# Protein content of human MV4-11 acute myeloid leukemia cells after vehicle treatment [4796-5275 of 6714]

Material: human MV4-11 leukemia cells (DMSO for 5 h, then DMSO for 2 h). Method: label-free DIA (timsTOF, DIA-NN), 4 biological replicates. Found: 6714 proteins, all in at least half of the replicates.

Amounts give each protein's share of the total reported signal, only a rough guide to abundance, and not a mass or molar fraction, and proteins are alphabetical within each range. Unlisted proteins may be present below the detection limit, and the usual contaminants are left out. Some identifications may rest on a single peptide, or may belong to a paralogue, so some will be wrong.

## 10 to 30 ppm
  AAK1
  ABCC1
  ABCC10
  ABHD17A
  ACAD10
  ACAP1
  ACBD6
  ACOT1
  ACTR5
  ACVR1B
  ADD3
  ADSS1
  AGO3
  AGPAT3
  AGTPBP1
  AIDA
  AKAP1
  AKR1C2
  ALKBH4
  ANKRD27
  ANKRD52
  ANLN
  ANO10
  AP4S1
  AP5M1
  AP5Z1
  APIP
  ARFIP2
  ARHGAP25
  ARHGEF11
  ARHGEF40
  ARIH2
  ASAP1
  ASXL2
  ATF6B
  ATG16L1
  ATG2A
  ATG9A
  ATPAF1
  ATRIP
  BARD1
  BBX
  BCAP29
  BDH2
  BECN1
  BLTP2
  BORCS8
  BRD7
  BSCL2
  C1orf122
  C1orf50
  C2orf76
  CAAP1
  CASP4
  CCDC146
  CCDC174
  CCDC86
  CCDC90B
  CCNB1
  CD151
  CD300LF
  CDC42SE2
  CDC45
  CDCA5
  CDK16
  CDK20
  CDK4
  CDKN1A
  CDKN2AIPNL
  CENPB
  CENPF
  CENPU
  CEP192
  CEP55
  CEP76
  CES2
  CETN2
  CHD2
  CHD7
  CHD8
  CHKB
  CHM
  CHMP6
  CLDND1
  CLIP1
  CLK3
  CLYBL
  CMSS1
  CMTM3
  CNEP1R1
  COG7
  COL1A1
  COL6A1
  COMMD10
  COX8A
  CRADD
  CRYZL1
  CTIF
  CWF19L2
  D2HGDH
  DAP
  DCAF16
  DCAF5
  DCP2
  DDX19B
  DERPC
  DFFB
  DGCR2
  DGKA
  DHRS1
  DHX40
  DIS3L
  DMAC2
  DNAJC30
  DNASE1
  DOCK7
  DPAGT1
  DSN1
  DTD1
  DTNA
  DUS2
  EGFL7
  EIF4ENIF1
  EMC9
  EPC1
  ERCC1
  ERCC6L
  ERI3
  F11R
  FADD
  FAM117B
  FANCD2
  FASTKD2
  FBXO38
  FCHSD1
  FGR
  FHL3
  FIG4
  FIZ1
  FOSL2
  FOXJ3
  FSAF1
  GBP2
  GEMIN8
  GFER
  GGT5
  GIMAP5
  GLIPR1
  GNL3L
  GOLT1B
  GPATCH1
  GTF2H3
  GTF2H4
  GTPBP6
  GUF1
  HAUS1
  HCCS
  HDDC3
  HECA
  HECTD4
  HELB
  HELZ2
  HERC1
  HERC2
  HEXIM1
  HIRA
  HLA-DRB1
  HLCS
  HMCES
  HMG20B
  HMGN4
  HMMR
  HMX3
  HOXA10
  IBA57
  IFI16
  IKBKE
  INO80E
  INPP5B
  INPP5K
  IQGAP3
  IQSEC1
  IRAK1
  ISYNA1
  ITPR2
  IVNS1ABP
  JAML
  KANK2
  KAT8
  KBTBD8
  KCTD15
  KDM4A
  KHNYN
  KIDINS220
  KIF3A
  KLC4
  KLF13
  KMT2B
  KRAS
  L3MBTL3
  LANCL2
  LARP4
  LIMD1
  LMAN2L
  LPCAT4
  LRBA
  LRIF1
  LRRC41
  LRRC58
  LRRFIP2
  MAD2L1BP
  MAN2C1
  MAP2K6
  MAP3K1
  MAPK12
  MAPRE2
  MBD1
  MBTD1
  MCRS1
  MECP2
  MED27
  MED28
  MED8
  MEIS2
  METTL21A
  MFAP3
  MFNG
  MGA
  MICOS13
  MIEN1
  MITD1
  MLX
  MOCS3
  MORC2
  MPHOSPH8
  MRM2
  MRPL52
  MRTFA
  MSTO1
  MTF2
  MTG1
  MTO1
  MYBPH
  MYO1B
  MYSM1
  N4BP1
  NAA20
  NAA35
  NAA38
  NAA40
  NCOA2
  NCOA4
  NCOA6
  NDUFAF1
  NDUFV3
  NEK5
  NELFE
  NFATC3
  NOL8
  NRGN
  NT5DC1
  NUDT4B
  NUP42
  OCRL
  OGFRL1
  OPTN
  ORC2
  ORC5
  OSBPL11
  P2RX4
  PAK4
  PARG
  PARP10
  PATL1
  PAXIP1
  PBX3
  PCBD2
  PCMTD1
  PDCD2L
  PDCL3
  PDE4DIP
  PDK3
  PDLIM5
  PEX3
  PGM2L1
  PGPEP1
  PGS1
  PHF3
  PHIP
  PHKA2
  PHKB
  PI4K2B
  PI4KB
  PIAS1
  PIK3CB
  PITPNM1
  PLEKHF2
  PM20D2
  PMF1
  PNISR
  PODN
  POLB
  POLG
  POLR2M
  POLR3E
  PPP1R12C
  PPP1R3D
  PPP2R1B
  PRKAB1
  PRMT9
  PRPF39
  PRUNE2
  PRXL2A
  PSPH
  PTRH1
  PUDP
  PUS3
  PVR
  R3HDM1
  RAB12
  RAB2B
  RAB34
  RAD51
  RAD54L2
  RAMAC
  RAP2B
  RBFA
  RBPJ
  RECQL4
  RELB
  REXO2
  RINT1
  RIOX2
  RMI2
  RNF123
  RNF169
  RNF181
  RPF1
  RPP38
  RPP40
  RRM2B
  RRP8
  RSBN1
  RSF1
  RTN4IP1
  RYBP
  SAAL1
  SAP30L
  SASH3
  SDF2
  SDSL
  SELPLG
  SENP1
  SESN2
  SEZ6L2
  SFMBT2
  SFT2D2
  SH3BP2
  SIRT1
  SIRT5
  SIRT6
  SKAP2
  SLC23A3
  SLC25A29
  SLC25A46
  SLC27A2
  SLC29A3
  SLC30A6
  SLC35C2
  SLC38A2
  SLC39A14
  SLC5A6
  SLMAP
  SLX4
  SLX9
  SMARCAL1
  SMG5
  SMIM12
  SNIP1
  SNRNP27
  SNX18
  SNX8
  SORL1
  SPDL1
  SPINT1
  ST14
  ST8SIA4
  STAM
  STARD3
  STARD3NL
  STARD7
  STAT5A
  STRADA
  STRN3
  STX18
  STX3
  STYX
  SUPT7L
  SVIP
  TADA1
  TAF5L
  TANK
  TARS3
  TBC1D25
  TFAP4
  TLK2
  TM7SF3
  TMEM11
  TMEM126B
  TMEM131
  TMEM135
  TMEM161A
  TMEM165
  TMEM223
  TMEM87A
  TMLHE
  TMX4
  TNFRSF10B
  TNFRSF1B
  TOMM40L
  TPGS1
  TRIM11
  TRIM27
  TRIM36
  TRIM38
  TRIM56
  TRMT112
  TRMT5
  TRPT1
  TRUB1
  TSC1
  TSC2
  TSEN2
  TSEN54
  TTC5
  TTF2
  TUSC2
  TUT7
  TXN2
  TYW5
  UBE2D1/UBE2D4
  UBE2J1
  UBE2R2
  UBL7
  ULK1
  USP32
  VMA22
  VPS13B
  VPS37A
  VPS50
  VSIR
  VWA5A
  VWA8
  WDFY2
  WDR7
  WRAP53
  WRN
  XIAP
  XYLT2
  YBEY
  YEATS2
  YEATS4
  YIF1B
  YPEL5
  ZBTB40
  ZBTB43
  ZC3H12D
  ZC3H18
  ZCCHC9
  ZDHHC12
  ZDHHC5
  ZFP91
  ZHX2
  ZMYM3
  ZNF217
  ZNF22
  ZNF460
  ZNF592
  ZNF644
  ZNF780A